PEBP1 (Uncharacterized protein) in Sus scrofa

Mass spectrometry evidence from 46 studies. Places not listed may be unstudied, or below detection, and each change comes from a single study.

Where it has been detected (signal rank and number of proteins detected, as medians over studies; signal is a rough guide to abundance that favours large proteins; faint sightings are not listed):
• peripheral blood mononuclear cells	no. 2 of 2800 (1 study)
• cerebral cortex	no. 16 of 4600 (1 study)
• caudate nucleus	no. 30 of 5100 (1 study)
• pituitary gland	no. 54 of 6400 (1 study)
• liver	no. 48 of 3700 (2 studies, 23 to 74)
• lung	no. 72 of 4200 (2 studies, 55 to 89)
• fermented sausage (Sus scrofa with Lactococcus lactis)	no. 51 of 1900 (1 study)
• pancreatic ductal organoids	no. 110 of 8300 (1 study)
• heart left ventricle	no. 64 of 2400 (2 studies, 48 to 81)
• airway leukocytes	no. 70 of 2400 (1 study)
• skeletal muscle	no. 40 of 780 (1 study)
• pancreas	no. 140 of 6500 (2 studies, 99 to 170)
• lung lower lobe	no. 99 of 3200 (1 study)
• lung upper lobe	no. 98 of 2900 (1 study)
• kidney	no. 110 of 3300 (1 study)
• skeletal muscle	no. 92 of 1900 (2 studies, 90 to 95)
• stomach pylorus	no. 140 of 3000 (1 study)
• duodenum	no. 160 of 3500 (1 study)
• stomach fundus	no. 140 of 2400 (1 study)
• sperm	no. 130 of 1700 (1 study)
• heart	no. 160 of 2400 (1 study)
• lung	no. 180 of 2800 (2 studies, 54 to 300)
• ileum	no. 220 of 3300 (1 study)
• jejunum	no. 230 of 3500 (1 study)
• proximal colon	no. 240 of 3500 (1 study)
• breast	no. 200 of 2200 (1 study)
• IPEC-J2 cells	no. 200 of 2000 (1 study)
• endometrium	no. 310 of 5100 (1 study)
• IPEC-J2 cells (Sus scrofa with Salmonella enterica)	no. 210 of 2100 (1 study)
• distal colon	no. 280 of 3200 (1 study)
• sperm	no. 200 of 1500 (2 studies, 120 to 270)
• heart	no. 200 of 1400 (1 study)
• vocal fold	no. 220 of 1600 (1 study)
• cecum	no. 340 of 3500 (1 study)
• granulosa cells	no. 350 of 3700 (2 studies, 320 to 380)
• cerebrospinal fluid	no. 160 of 740 (1 study)
• articular cartilage	no. 150 of 520 (1 study)
• anterior pituitary cells	no. 620 of 6400 (1 study)
• artery	no. 390 of 2100 (1 study)
• blood plasma	no. 290 of 1000 (1 study)
• glomerulus	no. 400 of 1400 (1 study)
• oocytes	no. 520 of 1700 (1 study)
• bladder urothelium	no. 290 of 490 (1 study)

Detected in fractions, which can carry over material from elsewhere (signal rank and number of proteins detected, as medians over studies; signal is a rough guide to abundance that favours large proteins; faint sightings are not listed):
• kidney, cytosol	no. 20 of 1600 (1 study)
• liver, cytosol	no. 19 of 1300 (1 study)
• seminal plasma, extracellular vesicles	no. 44 of 1500 (4 studies, 24 to 49)
• liver, microsomes	no. 52 of 1800 (1 study)
• liver, microsomes	no. 110 of 1600 (1 study)
• gastric parietal cells, stimulation-associated vesicles	no. 250 of 2400 (1 study)
• gastric parietal cells, tubulovesicles	no. 250 of 2400 (1 study)
• artery, decellularized extracellular matrix	no. 400 of 2400 (1 study)

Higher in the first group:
• 240 days vs 60 days of age [backfat of Ningxiang barrow pigs]: 1.4× (n=3)
• 360 days vs 60 days of age [backfat of Ningxiang barrow pigs]: 1.5× (n=3)
• abdominal sepsis with early APRV vs sham laparotomy [blood plasma of female Yorkshire pigs depleted of abundant proteins, 36 h into the experiment]: 1.8× (n=4)

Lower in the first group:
• Duchenne muscular dystrophy model (DMD exon 52 deletion) vs wild type [skeletal muscle (tibialis cranialis) of 3.5-month-old pigs]: 2.6× (n=3)